Title: Homo sapiens CDKN2A (Cyclin-dependent kinase inhibitor 2A)

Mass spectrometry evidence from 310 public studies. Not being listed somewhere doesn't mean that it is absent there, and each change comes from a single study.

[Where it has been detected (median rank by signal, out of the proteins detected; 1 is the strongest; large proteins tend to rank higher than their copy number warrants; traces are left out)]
- HMEC-1 cells  rank 120 of 3300 (1 study)
- Flp-In 293 cells  rank 400 of 7700 (1 study)
- QBI-293 cells  rank 400 of 7000 (1 study)
- HPDE cells  rank 280 of 2500 (1 study)
- HEK293A cells  rank 370 of 4400 (1 study)
- ECRF24 cells  rank 330 of 3300 (1 study)
- WPMY-1 cells  rank 340 of 3100 (1 study)
- HGEK-16 gingival keratinocytes (Homo sapiens with Aggregatibacter aphrophilus)  rank 360 of 3300 (1 study)
- ES-2 cells  rank 440 of 4800 (1 study)
- HGEK-16 gingival keratinocytes  rank 350 of 3100 (1 study)
- HEK293 Flp-In cells  rank 620 of 8400 (1 study)
- NIH:OVCAR-3 cells  rank 480 of 4900 (1 study)
- MEG-01 cells  rank 590 of 7300 (2 studies, 460 to 730)
- HGEK-16 gingival keratinocytes (Homo sapiens with Aggregatibacter aphrophilus with Aggregatibacter actinomycetemcomitans)  rank 400 of 3300 (1 study)
- A1847 cells  rank 480 of 4400 (1 study)
- neuroblastoma cells  rank 290 of 1600 (1 study)
- MDA-MB-415 cells  rank 480 of 4000 (1 study)
- HGEK-16 gingival keratinocytes (Homo sapiens with Aggregatibacter actinomycetemcomitans)  rank 450 of 3300 (1 study)
- glioma stem cells  rank 660 of 7000 (3 studies, 360 to 4100)
- HCC1937 cells  rank 530 of 4100 (1 study)
- lung microvascular endothelial cells  rank 580 of 4600 (1 study)
- HMC3 cells  rank 790 of 8100 (2 studies, 570 to 1000)
- myotubes  rank 440 of 2100 (1 study)
- A549-ACE2 cells (Homo sapiens with Severe acute respiratory syndrome coronavirus 2)  rank 700 of 5200 (1 study)
- A549-ACE2 cells  rank 700 of 5100 (1 study)
- SK-N-BE(2)-C cells  rank 730 of 4700 (1 study)
- HEK293T cells  rank 840 of 5400 (41 studies, middle half 560 to 1700)
- HEK293 cells  rank 910 of 5900 (41 studies, middle half 630 to 1900)
- OVCAR-8 cells  rank 930 of 6000 (1 study)
- HBEC3-KT cells  rank 820 of 4600 (1 study)
- OVSAHO cells  rank 900 of 5000 (1 study)
- OVCAR-3 cells  rank 1100 of 7300 (3 studies, 390 to 1900)
- MO3.13 cells  rank 730 of 3100 (1 study)
- LM3 cells  rank 960 of 5300 (1 study)
- Merkel cell carcinoma xenograft tumor (Homo sapiens with Mus musculus)  rank 1400 of 11000 (1 study)
- skeletal muscle myotubes  rank 810 of 3400 (2 studies, 670 to 960)
- CaOV3 cells  rank 990 of 5000 (1 study)
- astrocytes  rank 830 of 3200 (2 studies, 670 to 990)
- myoblasts  rank 780 of 2700 (2 studies, 380 to 1200)
- endometrium  rank 980 of 4000 (1 study)
- SiHa cells (Homo sapiens with Human papillomavirus type 16)  rank 980 of 3900 (1 study)
- LPS141 cells  rank 1300 of 6600 (1 study)
- KURAMOCHI cells  rank 1200 of 5100 (1 study)
- cultured adipocytes  rank 1300 of 6000 (1 study)
- blood outgrowth endothelial cells  rank 1600 of 8300 (1 study)
- AC16 cells  rank 1400 of 6500 (2 studies, 820 to 2000)
- cholangiocytes  rank 1500 of 7500 (1 study)
- glioblastoma stem cells  rank 960 of 2900 (2 studies, 770 to 1100)
- tumor pericytes  rank 1300 of 5600 (1 study)
- DKFZ-BT66 cells  rank 1400 of 5700 (1 study)
- T-REx-293 cells  rank 1500 of 7100 (2 studies, 600 to 2500)
- RD cells  rank 1600 of 7700 (2 studies, 1100 to 2100)
- HSMM-C3 cells  rank 1200 of 4100 (1 study)
- HK-2 cells (Homo sapiens with Severe acute respiratory syndrome coronavirus 2)  rank 1300 of 4300 (1 study)
- BEAS-2B cells  rank 1400 of 5100 (2 studies, 440 to 2400)
- fibroblasts  rank 1600 of 6200 (2 studies, 1100 to 2100)
- IMR-90 cells  rank 1800 of 7500 (1 study)
- BT-20 cells  rank 1300 of 4000 (1 study)
- Expi293F cells  rank 1200 of 3400 (1 study)
- myospheres  rank 1000 of 2500 (1 study)
- C-33 A cells  rank 790 of 1400 (1 study)
- SK-N-BE(2) cells  rank 1900 of 7600 (1 study)
- aortic smooth muscle cells  rank 1600 of 5300 (1 study)
- myoblasts (Homo sapiens with Zika virus)  rank 1300 of 3300 (1 study)
- podocytes  rank 1100 of 2400 (1 study)
- Hep3B2.1-7 cells  rank 1800 of 6600 (1 study)
- umbilical vein endothelial cells  rank 1800 of 6500 (1 study)
- epidermal keratinocytes  rank 840 of 1300 (1 study)
- bone marrow mesenchymal stem cells  rank 990 of 1700 (1 study)
- NCI-H660 cells  rank 2300 of 9500 (1 study)
- cardiac endothelial cells  rank 2200 of 8400 (1 study)
- MNT-1 cells  rank 1800 of 5800 (2 studies, 1600 to 2100)
- keratinocytes  rank 1600 of 4100 (4 studies, 470 to 1700)
- iPSC-derived macrophages  rank 1500 of 3700 (1 study)
- RPE1 cells  rank 1500 of 3800 (4 studies, 1500 to 1900)
- liver endothelial cells  rank 2300 of 8400 (1 study)
- H4 neuroglioma cells  rank 1500 of 3500 (1 study)
- CHME3 cells  rank 1600 of 3800 (1 study)
- PNT1A cells  rank 1900 of 5300 (1 study)
- luminal progenitor cells  rank 2000 of 5800 (1 study)
- bronchial epithelial cells  rank 1900 of 5500 (1 study)
- BT-549 cells  rank 2000 of 5900 (4 studies, 820 to 2700)
- JeKo-1 cells  rank 2000 of 5500 (1 study)
- bronchial epithelial cells (Homo sapiens with Severe acute respiratory syndrome-related coronavirus)  rank 2000 of 5400 (1 study)
- coronary artery smooth muscle cells  rank 1600 of 3600 (2 studies, 1600 to 1700)
- Capan-2 cells  rank 1900 of 4900 (1 study)
- bronchial epithelial cells (Homo sapiens with Severe acute respiratory syndrome coronavirus 2)  rank 2000 of 5400 (1 study)
- SaOS-2 cells  rank 2300 of 7000 (1 study)
- RH36 cells  rank 1800 of 4300 (1 study)
- KBM-7 cells  rank 2400 of 7500 (1 study)
- ovarian tumor  rank 2500 of 8100 (2 studies, 1900 to 3200)
- skin organoid epidermis  rank 2400 of 7100 (1 study)
- PeTa cells  rank 1700 of 3700 (1 study)
- HPAF-II cells  rank 1700 of 3400 (2 studies, 1200 to 2300)
- endothelial colony forming cells  rank 2800 of 8300 (1 study)
- BE(2)-C cells  rank 2300 of 5400 (2 studies, 910 to 3600)
- DU145 cells  rank 2400 of 6200 (2 studies, 1600 to 3200)
- coronary artery endothelial cells  rank 1400 of 2100 (1 study)
- OE33 cells  rank 2300 of 5500 (1 study)
- mammary xenograft tumor (Homo sapiens with Mus musculus)  rank 2900 of 8300 (1 study)
- iPSC-derived astrocytes  rank 2700 of 6900 (2 studies, 1900 to 3500)
- NCI-H2030 cells  rank 2500 of 5600 (2 studies, 1900 to 3200)
- kidney endothelial cells  rank 3100 of 8500 (1 study)
- cultured cancer cells  rank 3100 of 8300 (1 study)
- lung endothelial cells  rank 3200 of 8500 (1 study)
- glioblastoma cells  rank 2800 of 6700 (2 studies, 2000 to 3700)
- skin fibroblasts  rank 2900 of 6800 (2 studies, 2800 to 3000)
- pancreatic stellate cells  rank 2300 of 4200 (1 study)
- gingival fibroblasts (Homo sapiens with Human alphaherpesvirus 1)  rank 2600 of 5200 (1 study)
- hTERT RPE-1 cells  rank 3100 of 7800 (2 studies, 1300 to 5000)
- SW620 cells  rank 3100 of 7200 (2 studies, 1800 to 4300)
- WaGa cells (Homo sapiens with Merkel cell polyomavirus)  rank 2300 of 4000 (1 study)
- Kasumi-1 cells  rank 2400 of 4200 (1 study)
- HT-29 cells  rank 2600 of 5200 (2 studies, 1800 to 3500)
- aortic endothelial cells  rank 3400 of 8600 (1 study)
- internal thoracic artery endothelial cells  rank 2000 of 3000 (1 study)
- RERF-LC-KJ cells  rank 2100 of 3300 (1 study)
- HepG2 cells  rank 3300 of 7800 (9 studies, middle half 2700 to 3700)
- Caco-2 cells (Homo sapiens with Severe acute respiratory syndrome coronavirus 2)  rank 2700 of 5200 (1 study)
- dental pulp stem cells  rank 2500 of 4400 (1 study)
- mesenchymal stem cells  rank 2900 of 5400 (2 studies, 1200 to 4500)
- KM12 cells  rank 3200 of 6700 (1 study)
- organotypic epidermis  rank 3200 of 6700 (1 study)
- Purkinje cells  rank 2300 of 3400 (1 study)
- breast  rank 3100 of 5900 (1 study)
- cardiac fibroblasts  rank 2500 of 3900 (1 study)
- trophoblast stem cells  rank 2700 of 4400 (1 study)
- HUVEC  rank 3000 of 5500 (2 studies, 640 to 5400)
- endothelial cells  rank 2700 of 4300 (1 study)
- bone marrow mesenchymal stromal cells  rank 3300 of 5800 (1 study)
- dermal microvascular endothelial cells  rank 3500 of 6500 (1 study)
- LNCaP cells  rank 4200 of 8800 (1 study)
- MDA-MB-468 cells  rank 3700 of 6700 (3 studies, 1400 to 6600)
- renal proximal tubular epithelial cells (Homo sapiens with BK polyomavirus)  rank 4000 of 7500 (1 study)
- prostate cancer organoids  rank 3900 of 7100 (1 study)
- Huh7 cells (Homo sapiens with Severe acute respiratory syndrome coronavirus 2)  rank 3500 of 5900 (2 studies, 1900 to 5200)
- KMS-34 cells  rank 3100 of 4700 (1 study)
- SNU-C5 cells (Homo sapiens with Escherichia coli)  rank 4400 of 9100 (1 study)
- brain endothelial cells  rank 4300 of 8500 (1 study)
- dermal fibroblasts  rank 3900 of 6700 (2 studies, 3500 to 4300)
- H1299 cells  rank 4100 of 7500 (2 studies, 3600 to 4600)
- BT-474 cells  rank 3300 of 4800 (1 study)
- SNU-C5 cells  rank 4300 of 8000 (1 study)
- 293T cells  rank 4200 of 7600 (1 study)
- A2780 cells  rank 4100 of 7300 (1 study)
- SK-MEL-2 cells  rank 4300 of 8000 (1 study)
- VL-17A cells  rank 3800 of 6100 (1 study)
- 293T cells (Homo sapiens with Severe acute respiratory syndrome coronavirus 2)  rank 4300 of 7600 (1 study)
- renal proximal tubular epithelial cells  rank 4300 of 7500 (1 study)
- colorectal cancer organoids  rank 4000 of 6400 (1 study)
- HAP1 cells  rank 4700 of 8600 (3 studies, 4300 to 5200)
- BLM cells  rank 4600 of 7700 (1 study)
- pancreatic islets  rank 4400 of 6900 (1 study)
- OCI-Ly1 cells  rank 4800 of 7900 (1 study)
- cancer-associated fibroblasts  rank 4300 of 6400 (1 study)
- SK-MEL-28 cells  rank 5700 of 11000 (1 study)
- liver sinusoidal endothelial cells  rank 4600 of 6800 (1 study)
- osteosarcoma cells  rank 4600 of 7100 (1 study)
- cardiac organoids  rank 4600 of 6600 (1 study)
- Huh7 cells  rank 5000 of 7600 (5 studies, 3500 to 5200)
- OV81.2 cells  rank 5000 of 7200 (1 study)
- SW480 cells  rank 5200 of 7900 (1 study)
- cancer cell lines  rank 5000 of 7300 (1 study)
- medulloblastoma  rank 5400 of 8200 (1 study)
- medulloblastoma tumor  rank 5500 of 8300 (1 study)
- HaCaT cells  rank 5800 of 9000 (2 studies, 5700 to 5800)

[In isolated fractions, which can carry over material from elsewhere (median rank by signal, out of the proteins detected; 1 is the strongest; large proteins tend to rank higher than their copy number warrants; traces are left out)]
- KBM-7 cells, chromatin  rank 300 of 3200 (1 study)
- neuroblastoma xenograft, plasma membrane  rank 420 of 4500 (1 study)
- H1299 cells, nuclear inclusions  rank 380 of 3300 (1 study)
- HEK293 cells, cytosol  rank 450 of 3500 (1 study)
- SiHa cells, cytoplasm  rank 410 of 2200 (1 study)
- myotubes, culture medium  rank 510 of 2500 (1 study)
- MEG-01 cells, secretome  rank 520 of 2300 (1 study)
- LAPC-4 cells, extracellular vesicles  rank 960 of 5600 (1 study)
- 16HBE14o- cells, microvesicles  rank 920 of 3800 (1 study)
- IMR-90 cells, soluble fraction  rank 1300 of 7100 (1 study)
- BEAS-2B cells, cytoplasm  rank 1000 of 3800 (1 study)

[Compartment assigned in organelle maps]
- cytosol  Flp-In 293 cells, HEK293 cells, SGBS adipocytes, SGBS preadipocytes, CFBE41o- cells

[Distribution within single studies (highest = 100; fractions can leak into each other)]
- endometrium cancer cell lines 100, bone cancer cell lines 99, ovary cancer cell lines 85, prostate cancer cell lines 66, down to kidney cancer cell lines 20
- BT-549 cells 100, HCC1569 cells 57, HCC1187 cells 55, HCC1937 cells 53, down to LCC2 cells 12
- MDA-MB-157 cells 100, SUM149PT cells 20, CAL-51 cells 16, HCC1419 cells 11, down to T47D cells 7
- BT-549 cells 100, HCC1937 cells 63, HCC2157 cells 63, HCC1599 cells 59, down to MDA-MB-231 cells 26
- RPMI-7951 cells 100, G-361 cells 25, SH-4 cells 22, SK-MEL-1 cells 15, down to SK-MEL-3 cells 10
- SEM cells 100, DND-41 cells 53, Kasumi-10 cells 52, Kasumi-2 cells 48, down to PF-382 cells 11
- HEK293T cells 100, CAL-33 cells 16, SK-N-AS cells 4
- HEK293T cells 100, RPE1 cells 40, U2OS cells 4, HCT116 cells 2
- Hep3B cells 100, PH5CH hepatocytes 76, SNU-182 cells 63, HuH-6 cells 13, down to HLF cells 1
- NCI-H2030 cells 100, SK-MEL-2 cells 29, LPS141 cells 28, BLM cells 23
- Hep3B cells 100, PH5CH cells 75, PH5CH-LTm cells 69, PH5CM-LTb1 cells 66, down to HLF cells 1
- ES-2 cells 100, NIH:OVCAR-3 cells 92, OVSAHO cells 54, CaOV3 cells 51, down to IGROV1 cells 2
- MOLM-16 cells 100
- BT-549 cells 100, MCF10A cells 2, MDA-MB-231 cells 2

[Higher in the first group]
- adrenal gland tissue from children | adrenocortical tumour vs normal adrenal tissue | 2.7× (n=32)
- human BT-549 breast cancer cells vs human MCF-10A breast epithelial cells | BT-549 triple-negative breast cancer cells vs non-tumorigenic MCF-10A cells | 52× (n=9)
- human CD4+ T cells infected in vitro with wild-type HIV-1 | tazemetostat vs DMSO, wild-type HIV-1 infection | 3.9× (n=6)
- human CHLA-25 Ewing sarcoma cells with doxycycline-inducible EWSR1-ERG shRNA | doxycycline-induced EWSR1-ERG knockdown vs untreated | 1.6× (n=3)
- normal human dermal fibroblasts cultured in vitro | conversion into adipocyte-like cells vs non-converted fibroblasts | 3.9× (n=6)
- human EW-3 Ewing sarcoma cells with doxycycline-inducible EWSR1-ERG shRNA | doxycycline-induced EWSR1-ERG knockdown vs untreated | 2.1× (n=3)
- laser-microdissected epithelial cells from human fallopian tube lesions and high-grade serous carcinoma | invasive carcinoma vs FOXJ1-negative epithelium | 4.6× (n=6)
- human HT-29 colorectal adenocarcinoma cells | 50 µM mitragynine (24 h) vs DMSO vehicle | 2× (n=5)
- proliferative early-passage human IMR90 lung fibroblasts | Inflachromene (5 days) vs untreated | 1.8× (n=3)
- human IMR90 lung fibroblasts | replicative senescence vs proliferative cells | 1.8× (n=4)
- human IMR90 lung fibroblasts | replicative senescence vs proliferative, both treated with 8 uM Bortezomib for 4 h | 1.5× (n=4)
- human iPSC-derived endothelial cells vs human induced pluripotent stem cells | iPSC-derived endothelial cells (day 21) vs undifferentiated iPSCs | quantified only in iEC (n=3)
- human JeKo-1 mantle cell lymphoma cells with CRISPR activation | CTL019 CAR-T cells (3 days) vs no CAR-T cells, non-targeting control | 1.7× (n=3)
- human JMSU1 bladder cancer cells | erdafitinib-resistant vs parental | 2.3× (n=3)
- early-stage non-small cell lung cancer tumours | large cell neuroendocrine carcinoma vs adenocarcinoma | 3.4× (n=10)
- human OPM2 multiple myeloma cells | 100 nM carfilzomib (4 h) vs DMSO | 1.9× (n=3)
- human OPM2 multiple myeloma cells | 3 nM carfilzomib (16 h) vs DMSO | 2.4× (n=3)
- pancreatic cells differentiated in vitro from human embryonic stem cell line HUES8 | day 59 duct-like organoids vs day 13 pancreatic progenitors | 9.2× (n=3)
- human induced pluripotent stem cell-derived retinal pigment epithelium monolayers | 48 h after enzymatic dissociation vs undissociated monolayer | 1.5× (n=3)
- human SH-SY5Y neuroblastoma cells | differentiated vs undifferentiated, wild type | 1.6× (n=3)
- human SH-SY5Y neuroblastoma cells | differentiation for 10 days vs undifferentiated, wild type | 17× (n=3)
- human SKBR3 cells | 10-fold excess cysteine vs complete medium (24 h) | 2.4× (n=3)
- human SW620 colorectal adenocarcinoma cells vs human SW480 colorectal adenocarcinoma cells | SW620 vs SW480 cells | 1.8× (n=3)
- human VL-17A cells (HepG2 derivative overexpressing alcohol dehydrogenase and CYP2E1) | 100 mM ethanol for 48 h vs untreated | 2× (n=5)

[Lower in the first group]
- human 22Rv1 prostate cancer cells vs human RWPE-1 benign prostate epithelial cells | 22Rv1 prostate cancer cells vs benign RWPE-1 cells, both in MEM | 11× (n=3)
- human A1847 ovarian cancer cells | thalidomide-degrader-resistant vs parental | 1.6× (n=4)
- human acute myeloid leukaemia cells | TGS1 knockdown vs control shRNA | 2× (n=3)
- human C3A hepatocellular carcinoma cells | 3D culture vs 2D culture | 2.4× (n=3)
- human HEK293 cells | MRPS27 knockout vs wild type | 2.4× (n=4)
- human HEK293 cells | MRPS31 knockout vs wild type | 2.3× (n=4)
- human HEK293 cells | BI03058451 (1 µM, 24 h) vs DMSO | 1.7× (n=3)
- human HEK293 cells | cycloheximide (100 µg/ml, 24 h) vs DMSO | 1.7× (n=3)
- human HEK293 cells | CC-885 (1 µM, 24 h) vs DMSO | 1.6× (n=3)
- human HEK293T cells | ATP5PD knockout vs wild type | 2× (n=3)
- human HMC3 microglial cells | narciclasine (24 h) vs DMSO | 1.7× (n=3)
- human HMC3 microglial cells | Torin2 (24 h) vs DMSO | 1.7× (n=3)
- human iPSC-derived cells carrying doxycycline-inducible NGN2, cultured feeder-free | day 7 of neuronal induction vs undifferentiated iPSCs | 1.6× (n=3)
- human iPSC-derived cells carrying doxycycline-inducible NGN2, cultured feeder-free | day 14 of neuronal induction vs undifferentiated iPSCs | 1.9× (n=3)
- human induced pluripotent stem cells 201B7 vs human dermal fibroblasts HDF1388 in culture | iPSC 201B7 vs parental dermal fibroblasts | quantified only in Fibroblasts (n=3)
- human LNCaP prostate cancer cells vs human RWPE-1 benign prostate epithelial cells | LNCaP prostate cancer cells vs benign RWPE-1 cells, both in MEM | 14× (n=3)
- human LNCaP cells | compound T (48 h) vs DMSO | 1.9× (n=3)
- human OCI-Ly8 diffuse large B cell lymphoma cells | DOT1L inhibitor vs DMSO | 1.9× (n=4)
- human OCI-Ly8 diffuse large B cell lymphoma cells | DOT1L inhibitor plus EZH2 inhibitor vs DMSO | 2.3× (n=4)
- human OE33 oesophageal adenocarcinoma cells | radioresistant OE33R vs parental radiosensitive OE33P | 2× (n=4)
- human high-grade serous ovarian cancer cells | BCL2 inhibitor (72 h) vs DMSO | 1.7× (n=3)
- human high-grade serous ovarian cancer cells | MEK inhibitor (72 h) vs DMSO | 1.5× (n=3)
- human PaTu-8902 pancreatic cancer cells | 5 uM brequinar (24 h) vs DMSO | 1.4× (n=3)
- human PaTu-8902 pancreatic cancer cells | 500 nM brequinar (7 days) vs DMSO | 1.7× (n=3)
- human PaTu-8902 pancreatic cancer cells | 5 uM brequinar (7 days) vs DMSO | 4× (n=3)
- human PC3 prostate cancer cells vs human RWPE-1 benign prostate epithelial cells | PC3 prostate cancer cells vs benign RWPE-1 cells, both in MEM | 7.2× (n=3)
- human ReNcell neural stem cells differentiated into neurons | day 3 vs day 0 of neuronal induction, 2D culture | 1.5× (n=2)
- human ReNcell neural stem cells differentiated into neurons | day 8 vs day 0 of neuronal induction, 2D culture | 1.5× (n=2)
- human ReNcell neural stem cells differentiated into neurons | day 18 vs day 0 of neuronal induction, 2D culture | 1.3× (n=2)
- human ReNcell neural stem cells differentiated into neurons | day 3 vs day 0 of neuronal induction, 3D culture | 1.5× (n=2); this study has 2 more such comparisons
- human RPE1 cells arrested in G1 with palbociclib | palbociclib alone (enlarged) vs palbociclib plus Torin1 for 6 days | 1.8× (n=3)
- human RPE1 cells arrested in G1 with palbociclib | enlarged cells vs contact-inhibited cells, both in palbociclib for 6 days | 1.4× (n=3)

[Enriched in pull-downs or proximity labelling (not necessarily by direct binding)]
- TRIM25 co-immunoprecipitations from TRIM25-knockout human 293T cells with doxycycline-inducible TRIM25 | TRIM25-R54P vs no TRIM25 (knockout), 32 h after Sindbis virus infection | 15× (n=3)
- Sid-bait resin pull-downs from human cultured cells | Sid bait pull-down vs resin without bait, untreated cells | quantified only in untreated, Sid (n=3)
- streptavidin pull-downs of mitochondrial fractions from human cultured cells expressing TurboID (BF) fusions | NDUFA9 pull-down vs mitochondrial-targeted control, empty vector, DMSO | 2.1× (n=3)
- biotinylated DNA pull-downs from nuclear extracts of human glioblastoma stem cells | IQGAP3 promoter region 1 DNA pull-down vs control pull-down | quantified only in promoter region 1 (n=2)
- biotinylated DNA pull-downs from nuclear extracts of human glioblastoma stem cells | IQGAP3 promoter region 2 DNA pull-down vs control pull-down | quantified only in promoter region 2 (n=2)
- streptavidin pull-downs from human HEK293T cells transiently expressing BirA* fusion proteins | BirA*-LSD1 pull-down vs BirA*-NLS | 2.7× (n=3)
- streptavidin pull-downs from human HEK293T cells transiently expressing BirA* fusion proteins | BirA*-PHF21A pull-down vs BirA*-NLS | 6.7× (n=3)
- anti-FLAG Virotrap particle pull-downs from human HEK293T cells | mature ISG15 bait vs eDHFR bait, both with interferon-α for 24 h | quantified only in ISG15 + IFN (n=4)
- anti-FLAG Virotrap particle pull-downs from human HEK293T cells | non-conjugatable ISG15 bait vs eDHFR bait, both with interferon-α for 24 h | quantified only in ISG15 GG>AA + IFN (n=4)
- anti-FLAG Virotrap particle pull-downs from human HEK293T cells | ISG15 precursor bait vs eDHFR bait, both with interferon-α for 24 h | quantified only in pre-ISG15 + IFN (n=4)
- human 293T cells expressing APEX2 alone or APEX2-tagged ER exit site components | APEX2-SEC16A vs APEX2 alone, in TECPR2 mutant cells | 2.7× (n=4)
- human 293T cells expressing APEX2 alone or APEX2-tagged ER exit site components | APEX2-SEC24A vs APEX2 alone, in TECPR2 mutant cells | 2.8× (n=4)
- human 293T cells expressing APEX2 alone or APEX2-tagged ER exit site components | APEX2-SEC31A vs APEX2 alone, in TECPR2 mutant cells | 3× (n=4)
- streptavidin pull-downs of biotinylated proteins from human HEK293T cells | APEX2-HspB2 with equimolar HspB3 vs APEX2-NLS control | 2.8× (n=2)
- Virotrap particle anti-FLAG pull-downs from human HEK293T cells | PXN N-terminal proteoform pull-down vs eDHFR control | quantified only in PXN proteoform (n=3)
- anti-FLAG pull-downs from human HEK293T cells transfected with 3xFLAG-tagged constructs | 3xFLAG-SidL-H571A pull-down vs 3xFLAG-GFP pull-down | quantified only in SidL-H571A bait (n=3)
- streptavidin pull-downs of miniTurbo proximity labelling in human KBM7 cells | APH1A-miniTurbo pull-down vs GFP-miniTurbo, both DMSO | 2.2× (n=3)
- primary high-grade serous ovarian cancer cells derived from patient ascites and cultured ex vivo | 3D spheres enriched for cancer stem cells vs adherent 2D culture | 2.9× (n=10)

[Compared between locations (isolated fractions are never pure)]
- Homo sapiens | blood outgrowth endothelial cells vs umbilical vein endothelial cells, both untreated | 87× higher (n=3)
- archival FFPE triple-negative breast cancer tissue, laser-microdissected cellular neighborhoods | immune-enriched vs tumor-enriched cellular neighborhood | 2.9× lower (n=4)
- Homo sapiens cultured cells | nucleus vs cytoplasm in mock-infected cells | 4× lower (n=4)
- Homo sapiens | immortalized HCMEC/D3 cells vs primary HBMVEC | 53× higher (n=3)
- Homo sapiens | HepG2 cells vs PH5CH hepatocytes | 12× lower (n=3)
- Homo sapiens | HLE cells vs PH5CH hepatocytes | 470× lower (n=3)
- Homo sapiens | HT-29 cells vs iPSCs | 5.6× higher (n=3)
- Homo sapiens | Huh-7 Lunet hepatoma cells vs HEK293 cells | quantified only in HEK293 (n=4)
- Homo sapiens | hiPS cells vs HEK293 cells, both carrying inducible KRAB-dCas9 | 80× lower (n=3)
- Homo sapiens | KURAMOCHI vs NIHOVCAR3 cells | 2.1× lower (n=6)
- Homo sapiens | MCF-7 vs HEK293 cells | 110× lower (n=3)